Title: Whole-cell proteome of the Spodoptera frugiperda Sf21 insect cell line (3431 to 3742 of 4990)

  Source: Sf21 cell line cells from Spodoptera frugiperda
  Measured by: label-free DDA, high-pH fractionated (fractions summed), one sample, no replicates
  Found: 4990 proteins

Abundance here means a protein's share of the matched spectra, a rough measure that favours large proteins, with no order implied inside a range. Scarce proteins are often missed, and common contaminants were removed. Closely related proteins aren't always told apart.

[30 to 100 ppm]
Biogenesis of lysosome-related organelles complex 1 subunit 7 (A0A2H1X3M9); Uncharacterized protein LOC118261884 isoform X2 (LOC118261884); Period circadian protein (LOC118261937); Uncharacterized protein LOC118262006 isoform X1 (LOC118262006); 18S rRNA aminocarboxypropyltransferase (LOC118262108); Actin nucleation-promoting factor WASL (LOC118262439); Iron-sulfur protein NUBPL (LOC118262440); Uncharacterized protein LOC118262532 (LOC118262532); DnaJ homolog subfamily C member 11 isoform X1 (LOC118262650); Hexosyltransferase (LOC118262662); Uncharacterized protein LOC118262754 (LOC118262754); Polyisoprenoid diphosphate/phosphate phosphohydrolase PLPP6 isoform X1 (LOC118262791); NudC domain-containing protein 1 (LOC118262885); Uncharacterized protein LOC118262932 (LOC118262932); Elongation factor 1-alpha (LOC118263095); Nuclear hormone receptor FTZ-F1 beta (LOC118263099); RING-box protein 1A (LOC118263323); SFRICE_000002 (LOC118263343); Large ribosomal subunit protein mL64 (LOC118263395).
Protein yippee-like (LOC118263533); 39S ribosomal protein L28, mitochondrial (LOC118263642); Myosin-J heavy chain (LOC118263706); Sterol regulatory element-binding protein 1 isoform X1 (LOC118263910); Glucose-induced degradation protein 4 homolog isoform X1 (LOC118263994); Exocyst complex component (LOC118264043); Probable basic-leucine zipper transcription factor P (LOC118264118); RING-type E3 ubiquitin transferase (LOC118264175); Uncharacterized protein LOC118264463 (LOC118264463); 28 kDa heat- and acid-stable phosphoprotein (LOC118264531); Prominin-like protein isoform X1 (LOC118264558); 28S ribosomal protein S21, mitochondrial (LOC118264949); Protein retinal degeneration B (LOC118264953); Embryonic polarity protein dorsal isoform X1 (LOC118265023); [histone H3]-trimethyl-L-lysine(4) demethylase (LOC118265124); Signal-induced proliferation-associated 1-like protein 1 (LOC118265179); Ribonuclease Oy-like (LOC118265353); Uncharacterized oxidoreductase MT0954 (LOC118265505); Uncharacterized protein LOC118265808 isoform X1 (LOC118265808).
1-acylglycerol-3-phosphate O-acyltransferase ABHD5 (LOC118265834); Semaphorin-1A (LOC118265860); Enhancer of mRNA-decapping protein 3 (LOC118265890); SFRICE_004991 (LOC118265902); 39S ribosomal protein L13, mitochondrial (LOC118266050); Secernin-3 (LOC118266113); Cyclin-dependent kinase 5 homolog (LOC118266303); Vesicle transport protein USE1 (LOC118266336); Ras-related protein Rab-43 (LOC118266342); SFRICE_017572 (LOC118266847); DNA replication complex GINS protein PSF2 (LOC118266987); AP-1 complex subunit gamma (LOC118267054); Kelch-like protein diablo (LOC118267124); Autophagy-related protein 9 (LOC118267151); Phosphatase and actin regulator 4B isoform X1 (LOC118267153); Kelch domain-containing protein 10 homolog (LOC118267160); Protein downstream neighbor of son homolog (LOC118267188); Paxillin isoform X1 (LOC118267284); Hyccin-like (LOC118267324).
Ribokinase (LOC118267449); Large ribosomal subunit protein bL17m (LOC118267451); GDP-mannose 4,6-dehydratase (LOC118267642); Persulfide dioxygenase ETHE1, mitochondrial (LOC118267668); Inositol-tetrakisphosphate 1-kinase (LOC118267747); REST corepressor 3 isoform X1 (LOC118268004); Protein DDI1 homolog 2 isoform X1 (LOC118268186); Coiled-coil domain-containing protein 12 (LOC118268362); CDGSH iron-sulfur domain-containing protein 2 homologue (LOC118268411); Aldehyde dehydrogenase, cytosolic 1-like (LOC118268489); phosphoserine transaminase (LOC118268504); Translocon-associated protein subunit gamma (LOC118268792); Uncharacterized protein LOC118268800 (LOC118268800); CCR4-NOT transcription complex subunit 3 (LOC118268850); Uncharacterized protein LOC118269049 isoform X1 (LOC118269049); E3 ubiquitin-protein ligase RNF25 (LOC118269150); Uncharacterized protein LOC118269193 isoform X1 (LOC118269193); Protein zer-1 homolog (LOC118269275); SFRICE_007016 (LOC118269277).
Ribonuclease P protein subunit p20 (LOC118269384); Cleavage stimulation factor subunit 2 isoform X1 (LOC118269632); SFRICE_009710 (LOC118269773); DNA-directed RNA polymerase subunit (LOC118269791); Peroxisomal membrane protein 11C-like (LOC118270002); Kinesin-like protein KIF21A isoform X2 (LOC118270109); Uncharacterized protein LOC118270264 (LOC118270264); Ubiquitin-like domain-containing CTD phosphatase 1 (LOC118270351); Exosome complex component CSL4 (LOC118270363); Coiled-coil domain-containing protein 124 (LOC118270843); Protein YIPF (LOC118270930); Coronin (LOC118270966); Protein cereblon (LOC118271106); Ras-related protein Rab-33 (LOC118271125); Endoplasmic reticulum-Golgi intermediate compartment protein 2 (LOC118271348); SFRICE_005856 (LOC118271370); N(6)-adenosine-methyltransferase non-catalytic subunit METTL14 (LOC118271595); 5'-nucleotidase domain-containing protein 3 isoform X1 (LOC118271655); Cytochrome b5 reductase 4 isoform X1 (LOC118271835).
40-kDa huntingtin-associated protein (LOC118271958); Myc proto-oncogene protein (LOC118272358); Drebrin-like protein B (LOC118272438); Acyl-coenzyme A diphosphatase FITM2-like (LOC118272488); Sm protein F (LOC118272571); Transmembrane protein 188 (LOC118272624); Phosducin-like protein (LOC118272629); SFRICE_005170 (LOC118272931); SFRICE_004963 (LOC118272989); Growth hormone-inducible transmembrane protein-like (LOC118272991); NADH dehydrogenase [ubiquinone] 1 alpha subcomplex subunit 5 (LOC118272999); Zinc finger protein chinmo isoform X1 (LOC118273024); SFRICE_012568 (LOC118273035); Polycomb group protein ASXL3 (LOC118273042); Uncharacterized protein LOC118273050 (LOC118273050); Protein O-glucosyltransferase 2 (LOC118273174); Phosphorylase b kinase regulatory subunit (LOC118273175); Succinate dehydrogenase assembly factor 4, mitochondrial (LOC118273202); Calcium load-activated calcium channel (LOC118273372).
Katanin p80 WD40 repeat-containing subunit B1 (LOC118273385); TBC1 domain family member 20 (LOC118273417); ARL14 effector protein-like (LOC118273471); Atlastin (LOC118273598); Cytoplasmic protein NCK1 isoform X1 (LOC118273717); Chromatin accessibility complex protein 1 (LOC118273719); Piezo-type mechanosensitive ion channel component isoform X1 (LOC118273723); Atlastin (LOC118273724); Fibrillin-2 isoform X1 (LOC118273920); A-kinase anchor protein 17A isoform X1 (LOC118273953); Ubiquitin-conjugating enzyme E2 J2 (LOC118273969); Arrestin domain-containing protein 17 (LOC118274270); SFRICE_017301 (LOC118274282); BRCA1-associated protein (LOC118274485); 2-(3-amino-3-carboxypropyl)histidine synthase subunit 1 (LOC118274554); phosphorylase kinase (LOC118274579); PHD finger protein 12-like isoform X1 (LOC118274674); Very-long-chain 3-oxoacyl-CoA reductase (LOC118274754); Mediator of RNA polymerase II transcription subunit 21 (LOC118274787).
SFRICE_041089 (LOC118274794); SFRICE_003121 (LOC118274903); SFRICE_006592 (LOC118275235); metastasis-associated protein MTA3 (LOC118275262); Probable Rho GTPase-activating protein CG5521 isoform X1 (LOC118275281); Protein-lysine N-methyltransferase SFRICE_009493 (LOC118275412); DNA-directed RNA polymerase III subunit RPC6 (LOC118275468); Serine/arginine repetitive matrix protein 1-like (LOC118275661); Calcineurin B homologous protein 1 (LOC118275693); Translation initiation factor IF-2, mitochondrial (LOC118275863); Abscission/NoCut checkpoint regulator (LOC118275909); Transcription factor kayak isoform X1 (LOC118275925); U2 snRNP-associated SURP motif-containing protein isoform X1 (LOC118276064); Protein Aster-B isoform X1 (LOC118276111); Protein Son isoform X1 (LOC118276117); Sidoreflexin (LOC118276133); Defective in cullin neddylation protein (LOC118276190); Probable methylthioribulose-1-phosphate dehydratase (LOC118276195); SFRICE_021632 (LOC118276275).
BLOC-3 complex member HPS1 isoform X1 (LOC118276334); Patj homolog (LOC118276359); Uncharacterized protein LOC118276612 (LOC118276612); 60S ribosome subunit biogenesis protein NIP7 homolog (LOC118276620); MAP/microtubule affinity-regulating kinase 3 (LOC118276662); Adrenodoxin-like protein 1, mitochondrial (LOC118276820); Beclin-1-like protein (LOC118276884); Guanine nucleotide exchange factor MSS4 homolog (LOC118277506); Cilia- and flagella-associated protein 20 (LOC118277614); Cyclin-H (LOC118277920); Uncharacterized protein LOC118278041 (LOC118278041); V-type proton ATPase subunit E (LOC118278043); COMM domain-containing protein 4 isoform X1 (LOC118278058); Myosin-11 (LOC118278200); tRNA (adenine(58)-N(1))-methyltransferase catalytic subunit TRMT61A (LOC118278204); Phosphatidylinositol-binding clathrin assembly protein LAP isoform X2 (LOC118278249); Inhibitor of growth protein (LOC118278253); Integrator complex subunit 9 (LOC118278270); MAP7 domain-containing protein 1 isoform X1 (LOC118278271).
Segment polarity protein dishevelled homolog DVL-3 isoform X1 (LOC118278600); pantothenate kinase (LOC118278819); Zinc finger protein 91 isoform X1 (LOC118278924); Cytochrome c oxidase assembly factor 4 homolog, mitochondrial (LOC118279030); Autophagy-related protein 13 (LOC118279118); tRNA (Adenine(37)-N6)-methyltransferase (LOC118279177); Large ribosomal subunit protein mL54 (LOC118279201); Protein IMPACT-like (LOC118279371); Adenine phosphoribosyltransferase (LOC118279401); uro-adherence factor A (LOC118279723); Protein daughterless isoform X1 (LOC118279742); Protein-serine/threonine kinase (LOC118280114); SID1 transmembrane family member 1 (LOC118280242); Arginine-hydroxylase NDUFAF5, mitochondrial (LOC118280430); protein-tyrosine-phosphatase (LOC118280615); Mediator of RNA polymerase II transcription subunit 26 (LOC118280729); Germ cell nuclear acidic protein-like (LOC118280799); Tubulin beta chain (LOC118280925); IST1 homolog (LOC118280929).
Vacuolar protein sorting-associated protein 54 (LOC118281578); Uncharacterized protein LOC118281588 (LOC118281588); Mediator of RNA polymerase II transcription subunit 8 (LOC118281589); WW domain-binding protein 4 (LOC118281598); RNA helicase (LOC118281599); Phosphatidate cytidylyltransferase (LOC118281613); 26S proteasome non-ATPase regulatory subunit 5 (LOC118281667); Zinc finger protein 830 (LOC118281670); Uncharacterized protein LOC118281723 isoform X1 (LOC118281723); Protein shuttle craft isoform X1 (LOC118281762); Transmembrane protein 94 isoform X1 (LOC118281768); DNAation factor subunit beta (LOC118281778); U3 small nucleolar RNA-interacting protein 2 (LOC118281781); protein-serine/threonine phosphatase (LOC118281849); ATP-binding cassette sub-family D member (LOC118281897); 26S proteasome regulatory subunit 6B (LOC118281902); Centrosomal protein of 97 kDa (LOC118281969); Protein ST7 homolog (LOC118282014); Nuclear receptor-binding protein homolog (LOC118282019).
Glutathione S-transferase 1 (LOC118282244); E3 SUMO-protein ligase NSE2 (LOC118282271); Uncharacterized protein LOC118282284 (LOC118282284); Polypyrimidine tract-binding protein 2 isoform X1 (LOC118282293); SFRICE_010779 (LOC118282368); F-box/WD repeat-containing protein 7 isoform X1 (LOC118282433); Brain tumor protein (LOC126910597); Endonuclease (LOC126911199); G2/mitotic-specific cyclin-B (LOC126911513); Solute carrier family 25 member 44-like isoform X1 (LOC126911821); Probable U2 small nuclear ribonucleoprotein A' (LOC126911930); E2 ubiquitin-conjugating enzyme (LOC126912188); Nucleoside-triphosphatase THEP1 isoform X1 (LOC126912496); DnaJ homolog subfamily C member 17 (SFRICE000201.2); Protein male-specific lethal-3 (SFRICE_000607); Vacuolar ATPase assembly protein VMA22 (SFRICE_000629); protein xylosyltransferase (SFRICE_000872); SFRICE_000880 (SFRICE_000880); SFRICE_000883 (SFRICE_000883).
Cytidine deaminase (SFRICE_000978); SFRICE_000986 (SFRICE_000986); UDP-N-acetylglucosamine diphosphorylase (SFRICE_001055); SFRICE_001126 (SFRICE_001126); SFRICE_001371 (SFRICE_001371); 2-oxoglutarate dehydrogenase, mitochondrial (SFRICE_001395); SFRICE_001621 (SFRICE_001621); Xaa-Pro dipeptidase (SFRICE_001648); DNA-directed RNA polymerase III subunit RPC9 (SFRICE_001901); ubiquitinyl hydrolase 1 (SFRICE_002182); SFRICE_002551 (SFRICE_002551); SFRICE_002994 (SFRICE_002994); SFRICE_003133 (SFRICE_003133); Palmitoyltransferase (SFRICE_003200); Proteasome subunit alpha type-4 (SFRICE_003436); Large ribosomal subunit protein bL32m (SFRICE_003720); SFRICE_003723 (SFRICE_003723); SFRICE_003730 (SFRICE_003730); SFRICE_003760 (SFRICE_003760).
Mannosyltransferase (SFRICE_003969); SFRICE_004161 (SFRICE_004161); Phosphatidate cytidylyltransferase, mitochondrial (SFRICE_004177); Glucosamine 6-phosphate N-acetyltransferase (SFRICE_004521); Ornithine aminotransferase (SFRICE_004966); ATP-dependent RNA helicase (SFRICE_005172); SFRICE_005223 (SFRICE_005223); SFRICE_005647 (SFRICE_005647); SFRICE_006244 (SFRICE_006244); SFRICE_006504 (SFRICE_006504); heparosan-N-sulfate-glucuronate 5-epimerase (SFRICE_006525); L-aminoadipate-semialdehyde dehydrogenase-phosphopantetheinyl transferase (SFRICE_006826); Adenosine deaminase (SFRICE_006874); Large ribosomal subunit protein uL4m (SFRICE_007173); SFRICE_007223 (SFRICE_007223); SFRICE_007334 (SFRICE_007334); CDAN1-interacting nuclease 1 (SFRICE_007340); SFRICE_007527 (SFRICE_007527); SFRICE_008719 (SFRICE_008719).
SFRICE_008805 (SFRICE_008805); Zinc finger CCCH-type with G patch domain-containing protein (SFRICE_008813); SFRICE_008862 (SFRICE_008862); Vacuolar protein-sorting-associated protein 36 (SFRICE_008879); Galactose mutarotase (SFRICE_008985); SFRICE_009133 (SFRICE_009133); SFRICE_009171 (SFRICE_009171); SFRICE_009512 (SFRICE_009512); SFRICE_009749 (SFRICE_009749); SFRICE_009759 (SFRICE_009759); SFRICE_010539 (SFRICE_010539); SFRICE_011418 (SFRICE_011418); Large ribosomal subunit protein mL50 (SFRICE_011522); SFRICE_011563 (SFRICE_011563); SFRICE_011883 (SFRICE_011883); SFRICE_012404 (SFRICE_012404); sn-1-specific diacylglycerol lipase ABHD11 (SFRICE_012444); Checkpoint protein (SFRICE_012768); SFRICE_013003 (SFRICE_013003).
Cytochrome c oxidase assembly factor 5 (SFRICE_013064); SFRICE_013146 (SFRICE_013146); SFRICE_013364 (SFRICE_013364); SFRICE_014084 (SFRICE_014084); SFRICE_014401 (SFRICE_014401); SFRICE_014771 (SFRICE_014771); SFRICE_015686 (SFRICE_015686); SFRICE_016671 (SFRICE_016671); Phosphatidylinositol-glycan biosynthesis class X protein (SFRICE_018105); Dolichyl-phosphate beta-glucosyltransferase (SFRICE_019185); SFRICE_022059 (SFRICE_022059); Cytochrome c oxidase copper chaperone (SFRICE_022605); SFRICE_023006 (SFRICE_023006); SFRICE_023091 (SFRICE_023091); SFRICE_023162 (SFRICE_023162); E3 ubiquitin-protein ligase CHFR (SFRICE_023728); SFRICE_024756 (SFRICE_024756); SFRICE_024800 (SFRICE_024800); GDT1 family protein (SFRICE_027531).
Alkaline phosphatase (SFRICE_031358); SFRICE_033448 (SFRICE_033448); Trehalase (SFRICE_034622); SFRICE_035986 (SFRICE_035986); SFRICE_036345 (SFRICE_036345); SFRICE_041171 (SFRICE_041171); SFRICE_041332 (SFRICE_041332); Charged multivesicular body protein 2b (Vps2B).